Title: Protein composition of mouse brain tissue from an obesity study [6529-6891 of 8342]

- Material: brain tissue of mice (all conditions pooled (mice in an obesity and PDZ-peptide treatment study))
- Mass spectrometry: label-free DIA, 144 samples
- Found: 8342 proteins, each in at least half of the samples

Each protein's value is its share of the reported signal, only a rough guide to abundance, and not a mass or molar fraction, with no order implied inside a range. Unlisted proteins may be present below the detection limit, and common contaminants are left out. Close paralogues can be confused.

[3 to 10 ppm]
symbol	accession	name
1700009N14Rik	Q14AA6	GTP-binding nuclear protein Ran
Aatf	Q9JKX4	Protein AATF
Abca6	Q8K441	ATP-binding cassette sub-family A member 6
Abcc4	E9Q236	ATP-binding cassette sub-family C member 4
Abcd1	P48410	ATP-binding cassette sub-family D member 1
Abhd13	Q80UX8	Protein ABHD13
Ace2	Q8R0I0	Angiotensin-converting enzyme 2
Adam9	Q61072	Disintegrin and metalloproteinase domain-containing protein 9
Adcy6	Q01341	Adenylate cyclase type 6
Adnp	Q9Z103	Activity-dependent neuroprotector homeobox protein
Ahctf1	Q8CJF7	Protein ELYS
Ahsg	P29699	Alpha-2-HS-glycoprotein
Aldh1a7	O35945	Aldehyde dehydrogenase, cytosolic 1
Alms1	Q8K4E0	Centrosome-associated protein ALMS1
Amn1	B8JKV0	Protein AMN1 homolog
Anapc2	Q8BZQ7	Anaphase-promoting complex subunit 2
Ankrd27	Q3UMR0	Ankyrin repeat domain-containing protein 27
Ap4s1	Q9WVL1	AP-4 complex subunit sigma-1
Apbb2	Q9DBR4	Amyloid beta precursor protein binding family B member 2
Appbp2	Q9DAX9	Amyloid protein-binding protein 2
Arhgap25	Q8BYW1	Rho GTPase-activating protein 25
Arhgap33	Q80YF9	Rho GTPase-activating protein 33
Arhgef40	Q3UPH7	Rho guanine nucleotide exchange factor 40
Asb13	Q8VBX0	Ankyrin repeat and SOCS box protein 13
Asphd1	Q2TA57	Aspartate beta-hydroxylase domain-containing protein 1
Atp11a	P98197	Phospholipid-transporting ATPase IH
Atp11c	Q9QZW0	Phospholipid-transporting ATPase 11C
Atpaf2	Q91YY4	ATP synthase mitochondrial F1 complex assembly factor 2
Atxn1l	P0C7T6	Ataxin-1-like
Aven	Q9D9K3	Cell death regulator Aven
Bfar	Q8R079	Bifunctional apoptosis regulator
Brca1	P48754	Breast cancer type 1 susceptibility protein homolog
Brinp2	Q6DFY8	BMP/retinoic acid-inducible neural-specific protein 2
Brix1	Q9DCA5	Ribosome biogenesis protein BRX1 homolog
C9	P06683	Complement component C9
Ca11	O70354	Carbonic anhydrase-related protein 11
Cacna1i	E9Q7P2	Voltage-dependent T-type calcium channel subunit alpha
Carmil3	Q3UFQ8	Capping protein, Arp2/3 and myosin-I linker protein 3
Casq2	F6QYE1	Calsequestrin
Cbln4	Q8BME9	Cerebellin-4
Ccdc120	A2AEV7	Coiled-coil domain-containing protein 120
Ccdc32	Q3UHY7	Coiled-coil domain containing 32
Cd63	P41731	CD63 antigen
Cdh20	Q9Z0M3	Cadherin-20
Cdh7	Q8BM92	Cadherin-7
Cdk7	Q03147	Cyclin-dependent kinase 7
Celsr2	Q9R0M0	Cadherin EGF LAG seven-pass G-type receptor 2
Cep131	Q62036	Centrosomal protein of 131 kDa
Cep43	Q66JX5	Centrosomal protein 43
Cep97	Q9CZ62	Centrosomal protein of 97 kDa
Cerk	Q8K4Q7	Ceramide kinase
Chac2	Q9CQG1	Putative glutathione-specific gamma-glutamylcyclotransferase 2
Churc1	Q6DG52	Protein Churchill
Ciz1	A2AN61	CDKN1A interacting zinc finger protein 1
Clip4	Q8CI96	CAP-Gly domain-containing linker protein 4
Clp1	Q99LI9	Polyribonucleotide 5'-hydroxyl-kinase Clp1
Cobl	Q5NBX1	Protein cordon-bleu
Cog1	Q9Z160	Conserved oligomeric Golgi complex subunit 1
Cog3	E9QL65	Conserved oligomeric Golgi complex subunit 3
Cog8	Q9JJA2	Conserved oligomeric Golgi complex subunit 8
Col6a1	Q04857	Collagen alpha-1(VI) chain
Col6a2	Q02788	Collagen alpha-2(VI) chain
Colgalt1	Q8K297	Procollagen galactosyltransferase 1
Coprs	Q9CQ13	Coordinator of PRMT5 and differentiation stimulator
Cpeb4	Q7TN98	Cytoplasmic polyadenylation element-binding protein 4
Crabp1	P62965	Cellular retinoic acid-binding protein 1
Crocc2	F6XLV1	Ciliary rootlet coiled-coil protein 2
Crybg3	A0A338P6N4	Beta-gamma crystallin domain containing 3
Csmd2	V9GX34	CUB and Sushi multiple domains 2
Csmd3	Q80T79	CUB and sushi domain-containing protein 3
Ctc1	Q5SUQ9	CST complex subunit CTC1
Ctdnep1	Q3TP92	CTD nuclear envelope phosphatase 1
Ctnna3	Q65CL1	Catenin alpha-3
Cttnbp2nl	Q99LJ0	CTTNBP2 N-terminal-like protein
Cwc27	Q3TKY6	Spliceosome-associated protein CWC27 homolog
Dbh	Q64237	Dopamine beta-hydroxylase
Dbndd1	Q9CZ00	Dysbindin domain-containing protein 1
Dcaf5	Q80T85	DDB1- and CUL4-associated factor 5
Dcp1a	Q91YD3	mRNA-decapping enzyme 1A
Dcxr	Q91X52	L-xylulose reductase
Ddr1	Q03146	Epithelial discoidin domain-containing receptor 1
Deptor	Q570Y9	DEP domain-containing mTOR-interacting protein
Dhx35	A2ACQ1	Probable ATP-dependent RNA helicase DHX35
Dhx38	Q80X98	Pre-mRNA-splicing factor ATP-dependent RNA helicase PRP16
Dis3	Q9CSH3	Exosome complex exonuclease RRP44
Dnaaf5	B9EJR8	Dynein axonemal assembly factor 5
Dock5	B2RY04	Dedicator of cytokinesis protein 5
Dync2h1	Q45VK7	Cytoplasmic dynein 2 heavy chain 1
Dynlt1	P51807	Dynein light chain Tctex-type 1
Ece1	Q4PZA2	Endothelin-converting enzyme 1
Ecel1	Q9JMI0	Endothelin-converting enzyme-like 1
Eef2k	O08796	Eukaryotic elongation factor 2 kinase
Eln	P54320	Elastin
Engase	Q8BX80	Cytosolic endo-beta-N-acetylglucosaminidase
Entpd5	Q9WUZ9	Ectonucleoside triphosphate diphosphohydrolase 5
Entpd6	Q3U0P5	Ectonucleoside triphosphate diphosphohydrolase 6
Epha6	Q62413	Ephrin type-A receptor 6
Ephb3	P54754	Ephrin type-B receptor 3
Ephb6	O08644	Ephrin type-B receptor 6
Erap1	Q9EQH2	Endoplasmic reticulum aminopeptidase 1
Ergic2	Q9CR89	Endoplasmic reticulum-Golgi intermediate compartment protein 2
Esam	Q925F2	Endothelial cell-selective adhesion molecule
Far1	Q922J9	Fatty acyl-CoA reductase 1
Fem1aa	Q9Z2G1	Protein fem-1 homolog A-A
Fer	P70451	Tyrosine-protein kinase Fer
Fibcd1	A2AV25	Fibrinogen C domain-containing protein 1
Fkbp9	Q9Z247	Peptidyl-prolyl cis-trans isomerase FKBP9
Flrt2	Q8BLU0	Leucine-rich repeat transmembrane protein FLRT2
Fndc3a	Q8BX90	Fibronectin type-III domain-containing protein 3A
Fra10ac1	Q8BP78	Protein FRA10AC1 homolog
Frmpd4	A2AFR3	FERM and PDZ domain-containing protein 4
Ftsj3	Q9DBE9	pre-rRNA 2'-O-ribose RNA methyltransferase FTSJ3
Fuca2	Q99KR8	Plasma alpha-L-fucosidase
Fyco1	Q8VDC1	FYVE and coiled-coil domain-containing protein 1
Fzd2	Q9JIP6	Frizzled-2
Galnt1	O08912	Polypeptide N-acetylgalactosaminyltransferase 1
Galnt13	Q8CF93	Polypeptide N-acetylgalactosaminyltransferase 13
Gfm2	Q8R2Q4	Ribosome-releasing factor 2, mitochondrial
Glyctk	A0A0R4J1H2	Glycerate kinase
Gm28042	B7ZCN0	Phospholipase A2
Gmeb2	P58929	Glucocorticoid modulatory element-binding protein 2
Golim4	D3YVW2	Golgi integral membrane protein 4
Gorab	Q8BRM2	RAB6-interacting golgin
Gpr107	Q8BUV8	Protein GPR107
Gpr89	Q8BS95	Golgi pH regulator
Grik5	Q61626	Glutamate receptor ionotropic, kainate 5
Gstm4	Q8R5I6	Glutathione S-transferase Mu 4
Gtf3c4	Q8BMQ2	General transcription factor 3C polypeptide 4
Hook1	Q8BIL5	Protein Hook homolog 1
Iap	P03975	IgE-binding protein
Ift122	Q6NWV3	Intraflagellar transport protein 122 homolog
Igfbp7	Q61581	Insulin-like growth factor-binding protein 7
Igkv6-23	A0A140T8N5	Immunoglobulin kappa variable 6-23
Ikbkb	O88351	Inhibitor of nuclear factor kappa-B kinase subunit beta
Il6st	Q00560	Interleukin-6 receptor subunit beta
Ilrun	Q3TT38	Protein ILRUN
Inip	Q3TXT3	SOSS complex subunit C
Ints5	Q8CHT3	Integrator complex subunit 5
Ints6	Q6PCM2	Integrator complex subunit 6
Ints7	Q7TQK1	Integrator complex subunit 7
Ipo8	Q7TMY7	Importin-8
Ireb2	Q811J3	Iron-responsive element-binding protein 2
Itprid2	Q922B9	Protein ITPRID2
Jund	P15066	Transcription factor JunD
Kcnh1	A0A1L1M1J8	Potassium voltage-gated channel, subfamily H (eag-related), member 1
Kcnh7	Q9ER47	Voltage-gated inwardly rectifying potassium channel KCNH7
Kcnj2	P35561	Inward rectifier potassium channel 2
Kcnn2	P58390	Small conductance calcium-activated potassium channel protein 2
Kctd12b	Q8C7J6	Potassium channel tetramerisation domain containing 12b
Khk	A0A0J9YU79	Ketohexokinase
Kiaa0319	Q5SZV5	Dyslexia-associated protein KIAA0319 homolog
Kif1c	O35071	Kinesin-like protein KIF1C
Kin	Q8K339	DNA/RNA-binding protein KIN17
Klhl12	Q8BZM0	Kelch-like protein 12
Kpna2	P52293	Importin subunit alpha-1
Krt18	P05784	Keratin, type I cytoskeletal 18
Lage3	Q9CR70	EKC/KEOPS complex subunit Lage3
Lcat	P16301	Phosphatidylcholine-sterol acyltransferase
Leo1	Q5XJE5	RNA polymerase-associated protein LEO1
Lgals9	O08573	Galectin-9
Lipt2	Q9D009	Octanoyl-[acyl-carrier-protein]:protein N-octanoyltransferase LIPT2, mitochondrial
Lpin2	Q99PI5	Phosphatidate phosphatase LPIN2
Lrrc8b	Q5DU41	Volume-regulated anion channel subunit LRRC8B
Lsm1	Q8VC85	U6 snRNA-associated Sm-like protein LSm1
Lum	P51885	Lumican
Lyar	Q08288	Cell growth-regulating nucleolar protein
Macir	Q8VEB3	Macrophage immunometabolism regulator
Mad2l1bp	Q9DCX1	MAD2L1-binding protein
Man1a2	P39098	Mannosyl-oligosaccharide 1,2-alpha-mannosidase IB
Man2b2	O54782	Epididymis-specific alpha-mannosidase
Maneal	Q6P1J0	Glycoprotein endo-alpha-1,2-mannosidase-like protein
Map2k5	Q9WVS7	Dual specificity mitogen-activated protein kinase kinase 5
Mapk4	Q6P5G0	Mitogen-activated protein kinase 4
Mcf2l	E9PXE2	Guanine nucleotide exchange factor DBS
Mcm3ap	Q9WUU9	Germinal-center associated nuclear protein
Mcmbp	Q8R3C0	Mini-chromosome maintenance complex-binding protein
Mdn1	A2ANY6	Midasin
Med10	Q9CXU0	Mediator of RNA polymerase II transcription subunit 10
Med23	Q80YQ2	Mediator of RNA polymerase II transcription subunit 23
Med9	Q8VCS6	Mediator of RNA polymerase II transcription subunit 9
Meis2	P97367	Homeobox protein Meis2
Mettl14	Q3UIK4	N(6)-adenosine-methyltransferase non-catalytic subunit METTL14
Mfhas1	Q3V1N1	Malignant fibrous histiocytoma-amplified sequence 1 homolog
Mid2	Q9QUS6	Probable E3 ubiquitin-protein ligase MID2
Mif4gd	Q3UBZ5	MIF4G domain-containing protein
Minar2	Q8C4X7	Major intrinsically disordered NOTCH2-binding receptor 1-like homolog
Mki67	E9PVX6	Proliferation marker protein Ki-67
Mlip	Q5FW52	Muscular LMNA-interacting protein
Mmtag2	Q99LX5	Multiple myeloma tumor-associated protein 2 homolog
Mospd1	Q8VEL0	Motile sperm domain-containing protein 1
Mospd2	Q9CWP6	Motile sperm domain-containing protein 2
Msmo1	Q9CRA4	Methylsterol monooxygenase 1
Mtif3	Q9CZD5	Translation initiation factor IF-3, mitochondrial
Mttp	O08601	Microsomal triglyceride transfer protein large subunit
Myt1	Q8CFC2	Myelin transcription factor 1
Nat9	Q3UG98	Alpha/beta-tubulin-N-acetyltransferase 9
Nectin3	Q9JLB9	Nectin-3
Nell1	D3YV40	NEL-like 1
Neu3	Q9JMH7	Sialidase-3
Neurl4	Q5NCX5	Neuralized-like protein 4
Nfic	P70255	Nuclear factor 1 C-type
Niban1	Q3UW53	Protein Niban 1
Nle1	Q8VEJ4	Notchless protein homolog 1
Nol4	E9Q947	Nucleolar protein 4
Nosip	Q9D6T0	Nitric oxide synthase-interacting protein
Nrm	Q8VC65	Nurim
Nrp1	P97333	Neuropilin-1
Nsmce2	Q91VT1	E3 SUMO-protein ligase NSE2
Nudt15	Q8BG93	Nucleotide triphosphate diphosphatase NUDT15
Nudt17	Q9CWD3	m7GpppN-mRNA hydrolase NUDT17
Nvl	Q9DBY8	Nuclear valosin-containing protein-like
Nxph1	Q61200	Neurexophilin-1
Orai2	Q8BH10	Protein orai-2
Os9	Q8K2C7	Protein OS-9
Otub2	Q9CQX0	Ubiquitin thioesterase OTUB2
Otud7a	Q8R554	OTU domain-containing protein 7A
P4htm	Q8BG58	Transmembrane prolyl 4-hydroxylase
Pak1ip1	Q9DCE5	p21-activated protein kinase-interacting protein 1
Pcdhga1	Q91XZ0	Protocadherin gamma A1
Pcm1	Q9R0L6	Pericentriolar material 1 protein
Pctp	P53808	Phosphatidylcholine transfer protein
Pdpn	Q62011	Podoplanin
Pex26	Q8BGI5	Peroxisome assembly protein 26
Pex3	Q9QXY9	Peroxisomal biogenesis factor 3
Pgap4	Q91YV9	GPI-N-acetylgalactosamine transferase PGAP4
Phc3	Q8CHP6	Polyhomeotic-like protein 3
Phf6	Q9D4J7	PHD finger protein 6
Phospho2	Q9D9M5	Pyridoxal phosphate phosphatase PHOSPHO2
Pik3c2a	Q61194	Phosphatidylinositol 4-phosphate 3-kinase C2 domain-containing subunit alpha
Pipox	Q9D826	Peroxisomal sarcosine oxidase
Plcg2	Q8CIH5	1-phosphatidylinositol 4,5-bisphosphate phosphodiesterase gamma-2
Plekhd1	B2RPU2	Pleckstrin homology domain-containing family D member 1
Plxnb3	Q9QY40	Plexin-B3
Pnp2	Q9D8C9	Purine nucleoside phosphorylase
Pofut1	Q91ZW2	GDP-fucose protein O-fucosyltransferase 1
Pold1	P52431	DNA polymerase delta catalytic subunit
Pou3f3	P31361	POU domain, class 3, transcription factor 3
Ppfibp2	O35711	Liprin-beta-2
Ppil2	Q9D787	RING-type E3 ubiquitin-protein ligase PPIL2
Ppp1r14b	Q62084	Protein phosphatase 1 regulatory subunit 14B
Ppp1r37	Q8BKR5	Protein phosphatase 1 regulatory subunit 37
Ppp4r1	Q8K2V1	Serine/threonine-protein phosphatase 4 regulatory subunit 1
Prkdc	P97313	DNA-dependent protein kinase catalytic subunit
Prmt9	Q3U3W5	Protein arginine N-methyltransferase 9
Prorp	Q8JZY4	Mitochondrial ribonuclease P catalytic subunit
Psmd10	Q9Z2X2	26S proteasome non-ATPase regulatory subunit 10
Ptprr	Q62132	Receptor-type tyrosine-protein phosphatase R
Pus1	Q9WU56	Pseudouridylate synthase 1 homolog
Pxmp2	P42925	Peroxisomal membrane protein 2
Q0VG49	Q0VG49	Uncharacterized protein C15orf61 homolog
Q8BN57	Q8BN57	Protein C3orf33 homolog
Rab40c	Q8VHQ4	Ras-related protein Rab-40C
Radil	Q69Z89	Ras-associating and dilute domain-containing protein
Rasgrp1	Q9Z1S3	RAS guanyl-releasing protein 1
Rbm33	Q9CXK9	RNA-binding protein 33
Rbm38	Q62176	RNA-binding protein 38
Rcl1	Q9JJT0	RNA 3'-terminal phosphate cyclase-like protein
Rcor3	A0A0A6YWP7	REST corepressor 3
Retreg1	Q8VE91	Reticulophagy regulator 1
Rfc4	Q99J62	Replication factor C subunit 4
Ring1	O35730	E3 ubiquitin-protein ligase RING1
Rit1	P70426	GTP-binding protein Rit1
Rnf130	Q8VEM1	E3 ubiquitin-protein ligase RNF130
Rnf150	Q5DTZ6	RING finger protein 150
Rngtt	O55236	mRNA-capping enzyme
Rpl37	Q9D823	Large ribosomal subunit protein eL37
Rrp1	P56183	Ribosomal RNA processing protein 1 homolog A
Rsrc1	Q9DBU6	Serine/Arginine-related protein 53
Rtn4rl2	Q7M6Z0	Reticulon-4 receptor-like 2
Rusc1	Q8BG26	AP-4 complex accessory subunit RUSC1
Saa2	P05367	Serum amyloid A-2 protein
Saal1	Q9D2C2	Protein SAAL1
Sanbr	Q68FF0	SANT and BTB domain regulator of class switch recombination
Scap	Q6GQT6	Sterol regulatory element-binding protein cleavage-activating protein
Scn3a	A2ASI5	Sodium channel protein type 3 subunit alpha
Selenoi	Q80TA1	Ethanolaminephosphotransferase 1
Sema5a	Q62217	Semaphorin-5A
Sergef	Q80YD6	Secretion-regulating guanine nucleotide exchange factor
Serpinf1	P97298	Pigment epithelium-derived factor
Sfswap	Q3USH5	Splicing factor, suppressor of white-apricot homolog
Sgsm2	Q80U12	Small G protein signaling modulator 2
Shmt1	P50431	Serine hydroxymethyltransferase, cytosolic
Slain1	Q68FF7	SLAIN motif-containing protein 1
Slc13a3	Q91Y63	Na(+)/dicarboxylate cotransporter 3
Slc18a3	O35304	Vesicular acetylcholine transporter
Slc6a20b	O88575	Sodium- and chloride-dependent transporter XTRP3B
Slc7a1	Q09143	High affinity cationic amino acid transporter 1
Slit1	Q80TR4	Slit homolog 1 protein
Slit2	Q9R1B9	Slit homolog 2 protein
Slitrk3	Q810B9	SLIT and NTRK-like protein 3
Slitrk4	Q810B8	SLIT and NTRK-like protein 4
Slx9	P58468	Ribosome biogenesis protein SLX9 homolog
Smarcc1	P97496	SWI/SNF complex subunit SMARCC1
Smg1	Q8BKX6	Serine/threonine-protein kinase SMG1
Smg8	Q8VE18	Nonsense-mediated mRNA decay factor SMG8
Smpd4	Q6ZPR5	Sphingomyelin phosphodiesterase 4
Snx25	E9Q1K0	Sorting nexin 25
Sptlc1	O35704	Serine palmitoyltransferase 1
Srebf2	Q3U1N2	Sterol regulatory element-binding protein 2
St3gal5	O88829	Lactosylceramide alpha-2,3-sialyltransferase
Steap2	Q8BWB6	Metalloreductase STEAP2
Steep1	Q8VDP2	STING ER exit protein
Stk10	O55098	Serine/threonine-protein kinase 10
Stk3	Q9JI10	Serine/threonine-protein kinase 3
Sts	P50427	Steryl-sulfatase
Swap70	Q6A028	Switch-associated protein 70
Synj2	F8WHD8	Synaptojanin-2
Tab3	Q571K4	TGF-beta-activated kinase 1 and MAP3K7-binding protein 3
Tada1	Q99LM9	Transcriptional adapter 1
Tasor	Q69ZR9	Protein TASOR
Tbc1d1	Q60949	TBC1 domain family member 1
Tbc1d22a	Q8R5A6	TBC1 domain family member 22A
Tbpl1	P62340	TATA box-binding protein-like 1
Tceal6	Q9DB24	Transcription elongation factor A (SII)-like 6
Telo2	Q9DC40	Telomere length regulation protein TEL2 homolog
Ten1	Q9D7K2	CST complex subunit TEN1
Tex10	Q3URQ0	Testis-expressed protein 10
Thoc2	B1AZI6	THO complex subunit 2
Thoc5	Q8BKT7	THO complex subunit 5 homolog
Thoc7	Q7TMY4	THO complex subunit 7 homolog
Tlcd4	Q8CGF5	TLC domain-containing protein 4
Tmem178a	Q9CZ16	Transmembrane protein 178A
Tmem179	Q8BHH9	Transmembrane protein 179
Tmem223	Q9CQE2	Transmembrane protein 223
Tmem254	P0DN89	Transmembrane protein 254
Tmtc3	Q8BRH0	Protein O-mannosyl-transferase TMTC3
Tnnc2	P20801	Troponin C, skeletal muscle
Top3b	Q9Z321	DNA topoisomerase 3-beta-1
Tox2	E9Q0B9	TOX high mobility group box family member 2
Tpk1	Q9R0M5	Thiamine pyrophosphokinase 1
Trak2	Q6P9N8	Trafficking protein, kinesin binding 2
Trim56	Q80VI1	E3 ubiquitin-protein ligase TRIM56
Trip11	E9Q512	Thyroid hormone receptor interactor 11
Trip4	Q9QXN3	Activating signal cointegrator 1
Txlng	Q8BHN1	Gamma-taxilin
Ubr7	Q8BU04	Putative E3 ubiquitin-protein ligase UBR7
Ubtd1	Q91WB7	Ubiquitin domain-containing protein 1
Ubxn2a	Q99KJ0	UBX domain-containing protein 2A
Unc5a	Q8K1S4	Netrin receptor UNC5A
Unc79	E5CYJ9	UNC79
Unc80	Q8BLN6	Protein unc-80 homolog
Uqcc5	Q8C1Q6	Ubiquinol-cytochrome c reductase complex assembly factor 5
Urgcp	Q5NCI0	Up-regulator of cell proliferation
Vangl2	A0A991ELD2	Vang-like protein
Vav3	Q9R0C8	Guanine nucleotide exchange factor VAV3
Vezt	Q3ZK22	Vezatin
Vhl	P40338	von Hippel-Lindau disease tumor suppressor
Vkorc1	Q9CRC0	Vitamin K epoxide reductase complex subunit 1
Wbp4	Q61048	WW domain-binding protein 4
Wdr12	Q9JJA4	Ribosome biogenesis protein WDR12
Wdr24	Q8CFJ9	GATOR2 complex protein WDR24
Wdsub1	Q9D0I6	WD repeat, SAM and U-box domain-containing protein 1
Xpo4	Q9ESJ0	Exportin-4
Xylb	Q3TNA1	Xylulose kinase
Zcchc18	Q8VD24	Zinc finger CCHC domain-containing protein 18
Zdbf2	A0A6I8MWW6	Zinc finger, DBF-type containing 2
Zdhhc3	Q8R173	Palmitoyltransferase ZDHHC3
Zfyve21	Q8VCM3	Zinc finger FYVE domain-containing protein 21
Zhx2	Q8C0C0	Zinc fingers and homeoboxes protein 2
Zkscan16	A2ALW2	Zinc finger with KRAB and SCAN domains 16
Znf330	Q922H9	Zinc finger protein 330
Znf687	Q9D2D7	Zinc finger protein 687
Zscan26	Q5RJ54	Zinc finger and SCAN domain-containing protein 26